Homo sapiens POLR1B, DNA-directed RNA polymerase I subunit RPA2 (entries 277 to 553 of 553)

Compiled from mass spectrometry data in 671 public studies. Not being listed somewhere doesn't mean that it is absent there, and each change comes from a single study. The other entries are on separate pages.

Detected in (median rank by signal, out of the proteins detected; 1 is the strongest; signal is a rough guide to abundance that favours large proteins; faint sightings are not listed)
SNU-423 cells; no. 3200 of 6600 (1 study)
OVSAHO cells; no. 2800 of 5000 (1 study)
HEL cells; no. 2900 of 5500 (1 study)
imBMEP-A cells; no. 2300 of 3500 (1 study)
heart left ventricle; no. 2900 of 5500 (3 studies, 940 to 5300)
H9 embryonic stem cells; no. 2700 of 4600 (1 study)
AML cells; no. 3000 of 5800 (4 studies, 1900 to 3600)
skin fibroblasts; no. 2500 of 4100 (1 study)
BxPC-3 cells; no. 2300 of 3400 (2 studies)
BT-474 cells; no. 3100 of 5800 (4 studies, 2200 to 4200)
liver sinusoidal endothelial cells; no. 3300 of 6800 (1 study)
mammary epithelial and breast cancer cell lines; no. 2600 of 4300 (1 study)
epidermis of skin equivalent; no. 2400 of 3700 (1 study)
NCI-H292 cells; no. 3100 of 6000 (1 study)
NCI-H1975 cells; no. 3600 of 7900 (1 study)
22Rv1 cells; no. 3000 of 5600 (6 studies, 580 to 4100)
mobilized peripheral blood CD34+ cells; no. 3700 of 8300 (1 study)
placenta barrier model; no. 3400 of 7000 (1 study)
A549-hACE2 cells (Homo sapiens with Severe acute respiratory syndrome coronavirus 2); no. 3300 of 6700 (1 study)
H460 cells; no. 3300 of 6500 (1 study)
KURAMOCHI cells; no. 2900 of 5100 (1 study)
A549-hACE2 cells; no. 3300 of 6700 (1 study)
PeTa cells; no. 2500 of 3700 (1 study)
SiHa cells (Homo sapiens with Human papillomavirus type 16); no. 2600 of 3900 (1 study)
SEM cells; no. 3700 of 8100 (1 study)
CuFi-5 cells; no. 2500 of 3700 (1 study)
NB1 cells; no. 3800 of 8300 (2 studies, 3600 to 3900)
LS174T cells; no. 3200 of 6000 (1 study)
dermal fibroblasts; no. 3200 of 6200 (4 studies, 2500 to 5300)
umbilical vein endothelial cells; no. 3200 of 5900 (2 studies, 3100 to 3300)
NCI-H660 cells; no. 4100 of 9500 (1 study)
VCaP cells; no. 3300 of 6300 (2 studies, 2900 to 3700)
pancreatic stellate cells; no. 2700 of 4200 (1 study)
head and neck squamous cell carcinoma tumor; no. 4000 of 9200 (1 study)
retinal pigment epithelium; no. 3500 of 7100 (1 study)
LPS141 cells; no. 3400 of 6600 (1 study)
A549-ACE2 cells (Homo sapiens with Severe acute respiratory syndrome-related coronavirus); no. 3200 of 5700 (1 study)
induced hepatocytes; no. 3200 of 5900 (1 study)
iPSC-derived endothelial cells; no. 3500 of 6700 (1 study)
NCI-H2030 cells; no. 3200 of 5600 (2 studies, 3100 to 3300)
glioma stem cells; no. 3900 of 8500 (2 studies, 3700 to 4200)
SK-OV-3 cells; no. 3000 of 4900 (1 study)
HUVEC-CS cells; no. 3300 of 5900 (1 study)
WaGa cells (Homo sapiens with Merkel cell polyomavirus); no. 2800 of 4200 (1 study)
HUVEC; no. 4000 of 8500 (3 studies, 2900 to 4800)
451Lu cells; no. 2700 of 4000 (1 study)
KMS-34 cells; no. 2900 of 4700 (1 study)
neural progenitor cells; no. 3700 of 7500 (2 studies, 3100 to 4400)
mesangial cells; no. 3600 of 6800 (1 study)
SKOV3-IP1 cells; no. 3500 of 6300 (1 study)
Huh1 cells; no. 3300 of 5900 (2 studies, 2500 to 4100)
THP-1 cells (Homo sapiens with Semliki Forest virus); no. 3100 of 4900 (1 study)
Capan-2 cells; no. 3100 of 4900 (1 study)
AGS cells; no. 3500 of 6500 (2 studies)
AMO-1 cells; no. 3200 of 5300 (1 study)
A1847 cells; no. 2900 of 4400 (1 study)
CaOV3 cells; no. 3100 of 5000 (1 study)
HFFF2 cells (Homo sapiens with Human betaherpesvirus 5); no. 3700 of 6800 (1 study)
cancer-associated fibroblasts; no. 3600 of 6700 (2 studies, 2600 to 4600)
naive T cells; no. 3300 of 5400 (1 study)
trophoblast stem cells; no. 2900 of 4400 (1 study)
T2 cells; no. 3000 of 4700 (1 study)
EGI-1 cells; no. 3400 of 5800 (1 study)
MOLT-4 cells; no. 3300 of 5600 (2 studies, 3300 to 3400)
HBEC3-KT cells; no. 3000 of 4600 (1 study)
iPSC-derived cardiomyocyte differentiation culture; no. 3000 of 4400 (1 study)
fibroblasts (Homo sapiens with Human betaherpesvirus 5); no. 3800 of 6900 (1 study)
pericytes; no. 3700 of 6500 (1 study)
lung microvascular endothelial cells; no. 3100 of 4600 (1 study)
MCF7 and T47D cells; no. 3900 of 7400 (1 study)
pancreatic duct-like organoids; no. 3200 of 5000 (2 studies, 2300 to 4200)
Burkitt lymphoma tumor; no. 3200 of 4900 (1 study)
ovarian tumor; no. 4200 of 8100 (2 studies, 4100 to 4200)
hepatic stellate cells; no. 3700 of 6400 (1 study)
LM3 cells; no. 3300 of 5300 (1 study)
glioblastoma cells; no. 4300 of 8700 (2 studies, 2400 to 6200)
fibroblasts; no. 4000 of 7300 (3 studies, 2800 to 4600)
bile duct; no. 3200 of 4600 (1 study)
COR-L24 cells; no. 4300 of 8500 (1 study)
lung; no. 4600 of 9800 (2 studies, 3600 to 5600)
CD4+ CAR-T cells; no. 3300 of 5100 (1 study)
fibroblasts (Homo sapiens with Murine respirovirus); no. 4000 of 7300 (1 study)
SaOS-2 cells; no. 3500 of 5400 (2 studies, 2200 to 4700)
tumor; no. 3700 of 6200 (1 study)
induced neurons; no. 4100 of 7600 (3 studies, 3200 to 4200)
vertebra bone marrow; no. 3500 of 5400 (1 study)
granulosa cells; no. 3600 of 5700 (1 study)
ERα-CALUX cells; no. 3300 of 4700 (1 study)
iPSC-derived neural cells; no. 4300 of 8300 (1 study)
colorectal tumor; no. 4300 of 8000 (2 studies)
stem cell-derived cerebral organoids; no. 3600 of 5600 (1 study)
iPSC-derived neuronal cells; no. 4200 of 7600 (1 study)
brain endothelial cells; no. 4500 of 8500 (1 study)
iPSC-derived midbrain progenitor cells; no. 4000 of 6700 (1 study)
pericytes (Homo sapiens with Human immunodeficiency virus 1 with Severe acute respiratory syndrome coronavirus 2); no. 3900 of 6500 (1 study)
exocrine pancreas parenchyma; no. 3700 of 5900 (1 study)
KCNR cells; no. 4600 of 8700 (1 study)
DKFZ-BT40 cells; no. 3700 of 5600 (1 study)
luminal progenitor cells; no. 3700 of 5800 (1 study)
BJ-5ta cells; no. 4000 of 6400 (1 study)
iPSC-derived myoblasts; no. 3700 of 5700 (1 study)
Mast97 cells; no. 4600 of 8700 (1 study)
pericytes (Homo sapiens with Severe acute respiratory syndrome coronavirus 2); no. 4000 of 6500 (1 study)
iPSC-derived neurons; no. 4100 of 6900 (5 studies, 170 to 4700)
prostate cancer organoids; no. 4200 of 7100 (1 study)
PNT1A cells; no. 3700 of 5300 (1 study)
metastatic pancreatic ductal adenocarcinoma tumor; no. 4200 of 7000 (1 study)
aortic endothelial cells; no. 4700 of 8600 (1 study)
proximal tubular epithelial cells; no. 4100 of 6400 (1 study)
peripheral blood mononuclear cells; no. 4000 of 6300 (1 study)
liver; no. 4100 of 6300 (2 studies, 3200 to 4900)
lung tumor; no. 4200 of 6800 (2 studies, 4000 to 4400)
pancreatic neuroendocrine neoplasm; no. 4300 of 7000 (1 study)
memory T cells; no. 3900 of 5500 (1 study)
MAST109 cells; no. 4900 of 8700 (1 study)
enteroids; no. 4100 of 6300 (1 study)
iPSC-derived dopaminergic neurons; no. 4900 of 8800 (1 study)
lentoid bodies; no. 5000 of 8700 (1 study)
EBC-1 cells; no. 4500 of 7100 (1 study)
colon organoids; no. 4700 of 7500 (1 study)
kidney endothelial cells; no. 5000 of 8500 (1 study)
iPSC-derived astrocytes; no. 4500 of 6900 (3 studies, 2300 to 4700)
RCC4 cells; no. 4300 of 6300 (1 study)
endothelial colony forming cells; no. 5000 of 8300 (1 study)
lung endothelial cells; no. 5100 of 8500 (1 study)
kidney; no. 4500 of 6400 (1 study)
iPSC-derived macrophages; no. 5400 of 9100 (1 study)
HFFF2 cells; no. 4600 of 6700 (1 study)
cardiac endothelial cells; no. 5200 of 8400 (1 study)
liver endothelial cells; no. 5300 of 8400 (1 study)
iPSC-derived astrocytes (Homo sapiens with JC polyomavirus); no. 5100 of 7600 (1 study)
blood outgrowth endothelial cells; no. 5400 of 8300 (1 study)

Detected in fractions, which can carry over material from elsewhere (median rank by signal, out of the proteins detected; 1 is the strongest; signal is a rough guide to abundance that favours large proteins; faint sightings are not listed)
HEK293 cells, chromatin; no. 260 of 4500 (1 study)
Huh7 cells, nucleus; no. 530 of 4200 (1 study)
HEK293 cells, nucleoplasm; no. 580 of 4000 (1 study)
KBM-7 cells, chromatin; no. 560 of 3200 (1 study)
HAP1 cells, nucleus; no. 570 of 2400 (1 study)
HEK293 cells, Sarkosyl-soluble fraction; no. 750 of 3300 (1 study)
K562 cells, NP-40-soluble fraction; no. 1200 of 5400 (1 study)
PC-3 cells, membranes; no. 1200 of 4600 (1 study)
fibroblasts, nucleus; no. 1500 of 6600 (1 study)
fibroblasts, nucleus (Homo sapiens with Murine respirovirus); no. 1500 of 6600 (1 study)
RPE1 cells, chromatin; no. 1300 of 4600 (1 study)
metastatic melanoma tissue, extracellular vesicles; no. 1800 of 6000 (1 study)

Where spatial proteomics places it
nucleus; U2OS cells, NCI-H1568 cells, NCI-H1975 cells, NCI-H2009 cells, Flp-In 293 cells, iNeurons, HCT116 cells
nucleolus; U2OS cells, HEK293 cells

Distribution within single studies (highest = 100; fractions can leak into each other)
SK-BR-3 cells 100, HCC1954 cells 83, HCC1937 cells 76, LCC2 cells 74, down to HCC70 cells 51
CAL-51 cells 100, BT-20 cells 75, HCC38 cells 72, SUM149PT cells 69, down to HCC1143 cells 55
HCC1599 cells 100, HCC2157 cells 94, MDA-MB-231 cells 78, BT-549 cells 74, down to SUM185PE cells 46
induced pluripotent stem cells 100, embryoid bodies 63, foreskin fibroblasts 40
HL-60 cells 100, KG-1 cells 79, ME-1 cells 77, NB4 cells 75, down to UT-7 cells 40
KYSE-270 cells 100, SU.86.86 cells 57, TT cells 38, COR-L24 cells 24
SK-N-AS cells 100, HEK293T cells 79, CAL-33 cells 61, Jurkat cells 43
HCT116 cells 100, HEK293T cells 93, U2OS cells 78, RPE1 cells 48
SK-MEL-2 cells 100, SK-MEL-147 cells 90, BLM cells 84, A431 cells 68, down to MCF7 cells 35
HPAC cells 100, Panc 10.05 cells 63, AsPC-1 cells 51, PANC-1 cells 50, down to MIA PaCa-2 cells 41
PH5CH-LTm cells 100, PH5CH cells 99, PH5CM-LTb1 cells 96, Huh-6 cells 93, down to SNU-387 cells 49
JHOC-5 cells 100, ES-2 cells 93, IGROV1 cells 88, NIH:OVCAR-3 cells 85, down to CaOV3 cells 45
fractions of MDA-MB-231 cells: small extracellular vesicles 100, large extracellular vesicles 47, blebbisomes 19, motile vesicles 19

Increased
EBV infection (2 days) vs uninfected [primary B cells isolated from human peripheral blood and cultured]: 1.7x (n=3)
EBV infection (4 days) vs uninfected [primary B cells isolated from human peripheral blood and cultured]: 1.8x (n=3)
EBV infection (7 days) vs uninfected [primary B cells isolated from human peripheral blood and cultured]: 1.5x (n=3)
HCMV infection (72 h) vs mock, in ZAP knockout cells [human HFF-1 foreskin fibroblasts]: 2.4x (n=4)
iPSC 201B7 vs parental dermal fibroblasts [human induced pluripotent stem cells 201B7 vs human dermal fibroblasts HDF1388 in culture]: 2.5x (n=3)
HSV-1 (MOI 1, 5 days) vs mock infection [human iPSC-derived (KOLF2.1J) neurons differentiated for 21 days]: 1.5x (n=3)
stimulation (anti-CD3/CD28, IL-12, IL-18, 18 h) vs IL-2 only [IL-2 expanded human MAIT cells isolated from blood and cultured]: 1.6x (n=4)
long-term estrogen-deprived (LTED) vs parental, both serum-starved and unstimulated [human MCF7 breast cancer cells]: 1.6x (n=3)
12 h after enzymatic dissociation vs undissociated monolayer [human induced pluripotent stem cell-derived retinal pigment epithelium monolayers]: 1.5x (n=3)
48 h after enzymatic dissociation vs undissociated monolayer [human induced pluripotent stem cell-derived retinal pigment epithelium monolayers]: 1.4x (n=3)
rosiglitazone vs DMSO (8 days) [in vitro differentiated human SGBS adipocytes]: 1.6x (n=3)

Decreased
A922500 (DGAT1 inhibitor, 72 h) vs untreated [human A375 melanoma cells]: 1.5x (n=3)
vemurafenib (24 h) vs untreated [human A375 melanoma cells]: 1.6x (n=3)
gefitinib (48 h) vs untreated, both with control siRNA [human A431 epidermoid carcinoma cells]: 1.4x (n=3)
24 h after induction vs uninduced, both DMSO vehicle [chromatin fraction of human BLaER1 cells]: 1.6x (n=3)
RS-35d (20 µM, 24 h) vs DMSO vehicle [human BxPC-3 pancreatic ductal adenocarcinoma cells]: 2.9x (n=3)
day 25 vs day 0 of differentiation [human cerebral organoids derived from stem cells]: 1.8x (n=4)
day 43 vs day 0 of differentiation [human cerebral organoids derived from stem cells]: 2x (n=4)
day 70 vs day 0 of differentiation [human cerebral organoids derived from stem cells]: 2.4x (n=4)
day 120 vs day 0 of differentiation [human cerebral organoids derived from stem cells]: 2.4x (n=4)
1% O2 vs 20% O2 for 7 days [primary human coronary artery endothelial cells cultured for 7 days]: 1.7x (n=5)
cortical organoids (IDMA medium) vs undifferentiated iPSCs [10-week cortical organoids differentiated from human induced pluripotent stem cells vs human induced pluripotent stem cells (UCLiOO017-A-1 line)]: 21x (n=3)
cortical organoids (BrainPhys medium) vs undifferentiated iPSCs [10-week cortical organoids differentiated from human induced pluripotent stem cells vs human induced pluripotent stem cells (UCLiOO017-A-1 line)]: 28x (n=3)
p53 and p62 double knockdown vs control shRNA [cultured human cancer cells carrying mutant p53 R273H]: 1.6x (n=2)
14 days of differentiation (PBS) vs undifferentiated [human neural stem cells differentiated in culture for 14 days vs human neural stem cells in culture]: 1.8x (n=3)
embryoid bodies vs iPSCs [embryoid bodies differentiated from human hi12 iPSCs vs human hi12 induced pluripotent stem cells]: 1.6x (n=3)
embryoid body differentiation vs undifferentiated stem cells [embryoid bodies differentiated from human H9 embryonic stem cells vs human H9 embryonic stem cells]: 1.4x (n=3)
embryoid body differentiation vs undifferentiated stem cells [embryoid bodies differentiated from human HS980 embryonic stem cells vs human HS980 embryonic stem cells]: 1.5x (n=3)
polychromatophilic stage vs late basophilic stage [FACS-sorted erythroid cells from in vitro differentiation of human CD34+ hematopoietic stem and progenitor cells]: 1.6x (n=4)
orthochromatic stage vs polychromatophilic stage [FACS-sorted erythroid cells from in vitro differentiation of human CD34+ hematopoietic stem and progenitor cells]: 2.1x (n=4)
YRDC knockdown vs control knockdown, both in high threonine medium [human GSC456 glioblastoma stem cells]: 1.5x (n=4)
MRPS31 knockout vs wild type [human HEK293 cells]: 1.6x (n=4)
chronic heat stress 39 °C for 4 days vs 37 °C, Hsp90β knockout [human HEK293T cells]: 1.6x (n=3)
14 days on 2D polystyrene vs day 0 [CD34-positive hematopoietic stem cells from mobilized peripheral blood of healthy donors, expanded in vitro]: 1.5x (n=4)
miR-940 overexpression vs control pre-miR transfection [human HT-1080 fibrosarcoma cells]: 1.5x (n=4)
Zika virus infection vs mock, in empty-vector control cells [human Huh7.5 hepatoma cells transduced with lentivirus]: 2.8x (n=4)
induced hepatocytes vs iPSCs, both control [induced hepatocytes differentiated from human iPSCs in culture vs human induced pluripotent stem cells]: 2.4x (n=5)
Ngn2-induced neurons (18 days) vs hiPSCs [human hiPSC-derived Ngn2-induced neurons vs human hiPSCs]: 2.4x (n=2)
day 1 vs day 0 of neuronal differentiation [H9 human embryonic stem cells differentiating into induced neurons by NGN2 induction]: 2.3x (n=2)
day 2 vs day 0 of neuronal differentiation [H9 human embryonic stem cells differentiating into induced neurons by NGN2 induction]: 3x (n=2)
day 4 vs day 0 of neuronal differentiation [H9 human embryonic stem cells differentiating into induced neurons by NGN2 induction]: 2.6x (n=2)
day 6 vs day 0 of neuronal differentiation [H9 human embryonic stem cells differentiating into induced neurons by NGN2 induction]: 2.8x (n=2); this study has 3 more such comparisons
day 40 neurons vs undifferentiated iPSCs [human iPSC-derived NGN2-induced glial-free excitatory neurons (igNeurons) differentiated from iPSCs]: quantified only in iPSC day 0 (n=3)
day 7 of neuronal induction vs undifferentiated iPSCs [human iPSC-derived cells carrying doxycycline-inducible NGN2, cultured feeder-free]: 2.6x (n=3)
day 14 of neuronal induction vs undifferentiated iPSCs [human iPSC-derived cells carrying doxycycline-inducible NGN2, cultured feeder-free]: 2.2x (n=3)
iPSC-derived endothelial cells (day 21) vs undifferentiated iPSCs [human iPSC-derived endothelial cells vs human induced pluripotent stem cells]: 2.8x (n=3)
day 17 of differentiation vs day 0 [human induced pluripotent stem cells differentiated into keratinocytes in culture]: 2.4x (n=5)
day 3 of neuronal differentiation vs undifferentiated iPSCs [human KOLF2.1J iPSCs differentiated into neurons in culture]: 1.7x (n=5)
day 7 of neuronal differentiation vs undifferentiated iPSCs [human KOLF2.1J iPSCs differentiated into neurons in culture]: 2x (n=5)
day 10 of neuronal differentiation vs undifferentiated iPSCs [human KOLF2.1J iPSCs differentiated into neurons in culture]: 1.8x (n=5)
day 14 of neuronal differentiation vs undifferentiated iPSCs [human KOLF2.1J iPSCs differentiated into neurons in culture]: 2.3x (n=5); this study has 2 more such comparisons
day 11 of differentiation vs day 0 iPSCs [human Ff-I01 iPSCs differentiated into hepatocyte-like cells in 2D culture]: 1.3x (n=3)
day 13 of differentiation vs day 0 iPSCs [human Ff-I01 iPSCs differentiated into hepatocyte-like cells in 2D culture]: 1.6x (n=3)
day 17 of differentiation vs day 0 iPSCs [human Ff-I01 iPSCs differentiated into hepatocyte-like cells in 2D culture]: 2.6x (n=2)
day 21 of differentiation vs day 0 iPSCs [human Ff-I01 iPSCs differentiated into hepatocyte-like cells in 2D culture]: 3.4x (n=3)
apical-out suspension culture vs Matrigel culture, both in differentiation medium for 6 days [human jejunal enteroids derived from adult stem cells]: 5x (n=4)
PMA vs untreated, in SNORD127-inactivated cells [human K562 cells with SNORD127 gene inactivated]: 1.6x (n=3)
PMA vs untreated, in SNORD91A-inactivated cells [human K562 cells with SNORD91A gene inactivated]: 1.5x (n=4)
heat shock (0 h recovery) vs mock shock [NP-40-soluble proteins of human K562 cells]: 1.4x (n=3)
heat shock (1 h recovery) vs mock shock [NP-40-soluble proteins of human K562 cells]: 1.3x (n=3)
heat shock (2 h recovery) vs mock shock [NP-40-soluble proteins of human K562 cells]: 1.3x (n=3)
10 nM R1881 vs ethanol vehicle [human LNCaP cells grown in charcoal-stripped serum medium]: 2.2x (n=3)
day 15 of differentiation vs day 0, wild type [human LUHMES cells differentiated towards neurons in culture]: 3.3x (n=3)
TGF-β1 (10 days) vs untreated [human MCF10A cells]: 1.3x (n=2)
tamoxifen-resistant (TAMR) vs parental, both serum-starved and unstimulated [human MCF7 breast cancer cells]: 1.6x (n=3)
palbociclib (7 days) vs DMSO, in serum-containing medium [human MDA-MB-231 breast cancer cells]: 1.5x (n=2)
PMA (96 h) vs untreated [human MO3.13 oligodendroglial cell line]: 1.8x (n=3)
PMA vs untreated [human MO3.13 oligodendroglial cell line]: 1.7x (n=3)
ONECUT2 induction with doxycycline vs uninduced [human NCI-H510 small cell lung cancer cells with doxycycline-inducible ONECUT2]: 1.6x (n=4)
5 uM brequinar (24 h) vs DMSO [human PaTu-8902 pancreatic cancer cells]: 1.6x (n=3)
500 nM brequinar (7 days) vs DMSO [human PaTu-8902 pancreatic cancer cells]: 2.8x (n=3)
5 uM brequinar (7 days) vs DMSO [human PaTu-8902 pancreatic cancer cells]: 2.9x (n=3)
5 uM brequinar (24 h) vs DMSO [human PaTu-8988T pancreatic cancer cells]: 1.3x (n=3)
doxycycline-induced EWSR1-FLI1 knockdown vs untreated [human RD-ES Ewing sarcoma cells with doxycycline-inducible EWSR1-FLI1 shRNA]: 1.5x (n=3)
day 3 vs day 0 of neuronal induction, 2D culture [human ReNcell neural stem cells differentiated into neurons]: 2.2x (n=2)
day 8 vs day 0 of neuronal induction, 2D culture [human ReNcell neural stem cells differentiated into neurons]: 2.4x (n=2)
day 18 vs day 0 of neuronal induction, 2D culture [human ReNcell neural stem cells differentiated into neurons]: 2x (n=2)
day 3 vs day 0 of neuronal induction, 3D culture [human ReNcell neural stem cells differentiated into neurons]: 1.6x (n=2)
palbociclib alone (enlarged) vs palbociclib plus Torin1 for 6 days [human RPE1 cells arrested in G1 with palbociclib]: 1.4x (n=3)
CTCF degradation by IAA (48 h) vs untreated [human SEM B-cell acute lymphoblastic leukemia cells carrying an auxin-inducible degron on CTCF]: 1.4x (n=3)
retinoic acid (7 days) vs vehicle [human SH-SY5Y neuroblastoma cells]: 3.5x (n=3)
differentiated vs undifferentiated, wild type [human SH-SY5Y neuroblastoma cells]: 1.7x (n=3)
FT671 vs DMSO, undifferentiated [human SH-SY5Y neuroblastoma cells]: 1.8x (n=3)
retinoic acid then retinoic acid plus TPA in 3% FBS for 6 days vs undifferentiated [human SH-SY5Y neuroblastoma cells]: 1.8x (n=3)
oxaliplatin vs untreated, both with OGT knockdown [human SW620 colorectal cancer cells]: quantified only in siOGT (n=3)
DON vs untreated [human U937 promonocytic cells]: 1.3x (n=3)
reconditioning with whole blood vs decellularized [tissue-engineered human veins]: 1.4x (n=15)
aging vs control [human WI-38 fibroblast cells]: 1.9x

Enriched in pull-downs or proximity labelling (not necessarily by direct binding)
FLAG-SPSB1 pull-down vs empty vector pull-down [anti-FLAG pull-downs from human 293FT cells]: quantified only in SPSB1 bait (n=4)
3xFLAG-AMBRA1 pull-down vs 3xFLAG alone [anti-FLAG pull-downs from human BT-12 atypical teratoid rhabdoid tumor cells]: quantified only in BT12 AMBRA1 (n=5)
3xFLAG-AMBRA1 pull-down vs 3xFLAG alone [anti-FLAG pull-downs from human BT-16 atypical teratoid rhabdoid tumor cells]: quantified only in BT16 AMBRA1 (n=5)
RAF1 catalytic domain-TurboID vs GFP-TurboID, both serum starved for 20 h [streptavidin pull-downs of biotinylated proteins from human cells with doxycycline-inducible TurboID fusions]: 2.2x (n=3)
guanidine-extracted ECM-enriched fraction vs tissue lysis buffer soluble fraction [engineered vascular tissues (fibrin-based 3D hydrogels) from primary human aortic smooth muscle cells, deglycosylated]: 8x (n=7)
BirA*-ARGLU1 pull-down vs BirA* alone, both vehicle-treated [BioID streptavidin pull-downs of BirA*-ARGLU1 from human Flp-In T-REx 293 cells vs streptavidin pull-downs of BirA* control from human Flp-In T-REx 293 cells]: quantified only in ARGLU1 vehicle (n=2)
PIH1D1 BioID vs EGFP BioID, with FBS [streptavidin pull-downs of BioID-labelled proteins from human Flp-In T-REx 293 cells]: 3.8x (n=3)
PIH1D1 BioID vs EGFP BioID, starvation [streptavidin pull-downs of BioID-labelled proteins from human Flp-In T-REx 293 cells]: 4.6x (n=3)
RPAP3 BioID vs EGFP BioID, with FBS [streptavidin pull-downs of BioID-labelled proteins from human Flp-In T-REx 293 cells]: 2.1x (n=3)
RPAP3 BioID vs EGFP BioID, starvation [streptavidin pull-downs of BioID-labelled proteins from human Flp-In T-REx 293 cells]: 3x (n=3); this study has 2 more such comparisons
RNA pol I (RP4194) immunoprecipitation vs normal IgG control [anti-RNA polymerase I (RP4194) immunoprecipitates from nucleoli of human HCT116 cells]: quantified only in Pol I IP (n=4)
G74V FUBI-eS30-StHA pull-down vs HASt-GFP pull-down [StrepTactin pull-downs from human HEK293 Flp-In T-REx cells]: quantified only in G74V mutant (n=3)
GFP-USP7 pull-down vs GFP alone [anti-GFP pull-downs from human K562 cells]: quantified only in GFP-USP7 (n=3)

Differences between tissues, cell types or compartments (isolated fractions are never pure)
nucleus vs cytosol, resting cells [Homo sapiens CD4+ T cells]: 8x higher (n=3)
nucleus vs cytoplasm in mock-infected cells [Homo sapiens cultured cells]: 2.1x higher (n=4)
supermeres vs extracellular vesicle pellet, 2D culture [conditioned medium of human DiFi colorectal cancer cells]: quantified only in EV pellet 2D (n=3)
fibroblasts vs iPSCs [Homo sapiens]: 2.5x lower (n=3)
foreskin fibroblasts vs H9 embryonic stem cells [Homo sapiens]: 1.7x lower (n=3)
foreskin fibroblasts vs HS980 embryonic stem cells [Homo sapiens]: 1.7x lower (n=3)
nuclear vs cytoplasmic fraction, mock-infected [Homo sapiens foreskin fibroblasts]: quantified only in Nucleus mock (n=3)
nuclear fraction vs cytoplasmic fraction [Homo sapiens HEK293F cells]: 3.1x higher (n=4)
HLE cells vs PH5CH hepatocytes [Homo sapiens]: 1.5x lower (n=3)
HT-29 cells vs iPSCs [Homo sapiens]: 1.3x lower (n=3)
HUVECs vs iPSCs [Homo sapiens]: 2.2x lower (n=3)
KURAMOCHI vs NIHOVCAR3 cells [Homo sapiens]: 1.6x lower (n=6)
liver sinusoidal endothelial cells vs hepatocytes [Homo sapiens]: 4.1x higher (n=3)
MoVes vs small EVs [extracellular vesicles from human MDA-MB-231 breast cancer cells]: 5x lower (n=3)
nucleus vs whole cell input [human neural stem cells]: 1.7x higher (n=4)
type II vs type I fibers, before training [Homo sapiens skeletal muscle]: 1.6x lower (n=12)

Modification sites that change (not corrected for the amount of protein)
K853 acetylation (Q9H9Y6): HDAC3 knockout with catalytically inactive HDAC3 vs wild type [human HAP1 cells]: 1.4x higher (n=3)